## Proteome of untreated rat NR8383 alveolar macrophages (1 to 443 of 1331)

NR8383 is a rat alveolar macrophage cell line. Here the cells were grown to confluence, starved overnight in low serum and then kept for 24 h in serum-free medium without stimulation before whole-cell lysis and label-free proteomics. These cells served as the baseline for a study of macrophage responses to the TLR3 ligand Poly(I:C).

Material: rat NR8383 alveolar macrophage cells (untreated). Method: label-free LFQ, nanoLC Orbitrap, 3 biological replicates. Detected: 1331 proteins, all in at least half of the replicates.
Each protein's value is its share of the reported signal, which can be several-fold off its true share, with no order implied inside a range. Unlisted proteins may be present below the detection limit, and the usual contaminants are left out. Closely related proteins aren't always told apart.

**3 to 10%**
  Actb

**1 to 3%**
  Anxa1
  Anxa2
  Anxa5
  Atp5f1b
  Capg
  Cltc
  Eef1a1
  Gapdh
  Hsp90ab1
  Hspa8
  Pkm
  Tuba1b
  Vim

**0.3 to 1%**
  Actn1
  Akr1b7
  Aldoa
  Anxa4
  Anxa6
  Arhgdia
  Atp5f1a
  Ctsb
  Dync1h1
  Eef2
  Eif4a2
  Eno1
  Erc2
  Fth1
  Ftl1/Ripor2
  G6pdx
  H2aj/H2ac25/H2ac18
  H2bc1
  H4c2
  Hmox1
  Hsp90aa1
  Hsp90b1
  Hspa5
  Hspa9
  Ldha
  Letm1
  Lgals3
  Lmna
  Mdh2
  Msn
  Myh9
  Nme1
  Pgd
  Pgk1
  Ppia
  Prdx1
  Prdx4
  Prdx5
  Psap
  Tagln2
  Tkt
  Tpi1
  Tpm3
  Tubb4b
  Txn
  Uba1
  Vat1
  Vcp
  Ywhae

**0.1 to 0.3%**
  Acaca
  Acadl
  Aco2
  Acta1
  Actr2
  Actr3
  Ak2
  Akr1a1
  Aldh2
  Anpep
  Anxa3
  Aprt
  Arf1/Arf3/Arf2
  Arpc2
  Atic
  Atp6v1b2
  Calm3/Calm2/Calm1
  Cap1
  Capn2
  Capza1
  Capzb
  Cct2
  Cct3
  Cct5
  Cd36
  Cd44
  Cfl1
  Clic1
  Cndp2
  Copb1
  Coro1b
  Cstb
  Ctsc
  Ctsd
  Ctsz
  Cyb5a
  Dars1
  Dpysl2
  Eef1d
  Eef1g
  Eif3a
  Esyt1
  Etfb
  Fabp5
  Gaa
  Gars1
  Gda
  Gdi2
  Glod4
  Glud1
  Got1
  Got2
  Gpd2
  Gpi
  Gsn
  Hk2
  Hk3
  Hnrnpa2b1
  Hnrnpm
  Hspa1l
  Hspa4
  Hspd1
  Kpnb1
  Lrrc59
  Lta4h
  Lyz1/Lyz2
  Mdh1
  Mgll
  Mink1
  Mvp
  Nagk
  Nampt
  Oat
  Ocm
  Ogdh
  Oplah
  RT1 class I histocompatibility antigen, AA alpha chain (P16391)
  P4hb
  Pdha1
  Pdia3
  Pdia6
  Pepd
  Pfkl
  Pfkp
  Pfn1
  Pgam1
  Pgls
  Pgm1
  Phb1
  Phb2
  Plec
  Pls3
  Pnp
  Psma1
  Psmc2
  Psmd1
  Ptpn6
  Ptprc
  Pygl
  Qars1
  Rab7a
  Rack1
  Rars1
  Rnh1
  Rpl12
  Rpl13
  Rpl4
  Rps27a/Uba52/Ubb/…
  Rps3
  Rps8
  Rps9
  Rpsa
  Rtn4
  S100a11
  Serpinb1a
  Slc25a5
  Snd1
  Sod1
  Sod2
  Taldo1
  Tars1
  Trpv2
  Tubb5
  Tufm
  Vwa5a
  Wdr1

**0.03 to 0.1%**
  Aars1
  Acaa1a/Acaa1b
  Acaa2
  Acat1
  Acly
  Aco1
  Acsl1
  Actn4
  Ak4
  Aldh16a1
  Aldh9a1
  Anp32b
  Ap2a2
  Arhgef1
  Arhgef2
  Arl6ip5
  Arl8b
  Arpc1b
  Asns
  Atp1a1
  Atp5mf
  Atp6v0a1
  Atp6v1c1
  Atp6v1e1
  Bag6
  Bcat1
  Bcat2
  Bid
  Bin2
  Blvra
  Calr
  Cand1
  Canx
  Capza2
  Cat
  Cbr1
  Ccdc22
  Cct4
  Comt
  Copb2
  Coro7
  Cotl1
  Cs
  Dctn1
  Dctn2
  Ddb1
  Ddost
  Ddx39b
  Dlst
  Dnm2
  Dok3
  Dpp3
  Dpp7
  Dstn
  Efhd2
  Eif2s1
  Eif2s3y
  Eif3b
  Eif3c
  Eif3d
  Eif4h
  Eif5a
  Eif6
  Elob
  Eml2
  Eno2
  Ero1a
  Etf1
  Etfa
  Fabp4
  Fh
  Fkbp1a
  Gfpt1
  Glrx3
  Gnai2
  Gnb2
  Gphn
  Gpnmb
  Gpx1
  Grn
  Gss
  Gstp1
  Gusb
  H1-4
  Hadha
  Hadhb
  Hck
  Hdlbp
  Hnrnpa1
  Hnrnpa3
  Hnrnpf
  Hnrnph2
  Hnrnpk
  Hnrnpu
  Hpcal1
  Hprt1
  Hsd17b10
  Hsd17b4
  Idh1
  Idh2
  Idh3a
  Immt
  Impa1
  Kars1
  Khsrp
  Lap3
  Lasp1
  Lnpep
  Lonp1
  Lpl
  Lrpprc
  M6pr
  Macf1
  Map1s
  Mat2a
  Mical1
  Mif
  Mlec
  Mogs
  Mt-co2
  Myadm
  Myl6
  Myo1c
  Naga
  Nap1l1
  Ncf2
  Niban1
  Niban2
  Nono
  Nos2
  Nsf
  Nsfl1c
  Nup62
  Ostf1
  Otub1
  Pa2g4
  Pabpc1
  Pafah1b1
  Pak2
  Pc
  Pcyt1a/Pcyt1b
  Pdcd6
  Pdcd6ip
  Pdhb
  Pdlim1
  Pebp1
  Pgp
  Pgrmc1
  Phgdh
  Plbd2
  Pld3
  Por
  Ppp1ca
  Ppp2ca/Ppp2cb
  Ppt1
  Prdx2
  Prdx3
  Prdx6
  Psma3
  Psma5
  Psma6
  Psmb1
  Psmb10
  Psmb8
  Psmc1
  Psmc3
  Psmc4
  Psmc5
  Psmd11
  Psmd13
  Psmd2
  Psme1
  Psme2
  Ptma
  Pygb
  Rab11b/Rab11a
  Rab14
  Rab1b
  Rab2a
  Rab5a
  Rab6a
  Rac1
  Raf1
  Ran
  Renbp
  Rhoa
  Rlc-a/Myl12b
  Rpl18
  Rpl18a
  Rpl30
  Rpl36
  Rpl5
  Rpl6
  Rpl7
  Rpl7a
  Rplp0
  Rplp2
  Rpn1
  Rpn2
  Rps11
  Rps14
  Rps16
  Rps19
  Rps20
  Rps25
  Rps3a
  Rps4x
  Rps5
  Rps6
  Sacm1l
  Samm50
  Sars1
  Scarb2
  Sdha
  Sec11a
  Sec22b
  Sec31a
  Septin2
  Set
  Sgpl1
  Sirpa
  Slc3a2
  Smc1a
  Snx1
  Sptan1
  Stat3
  Stip1
  Syncrip
  Tbxas1
  Tcp1
  Tmpo
  Tor1aip1
  Tpm4
  Tpp1
  Tpt1
  Trap1
  Tuba1c
  Tubb2a/Tubb2b
  Txnrd1
  Ube2n
  Ube2v2
  Ubr4
  Uggt1
  Uqcrc1
  Uso1
  Vars1
  Vcl
  Vdac1
  Wars1
  Xpnpep1
  Yars1
  Ywhag
  Ywhah
  Ywhaz

Cytoskeletal and glycolytic proteins lead the list, as expected for a cultured cell line. Macrophage-typical proteins such as macrophage-capping protein (Capg), galectin-3, prosaposin, cathepsin B and several annexins rank high.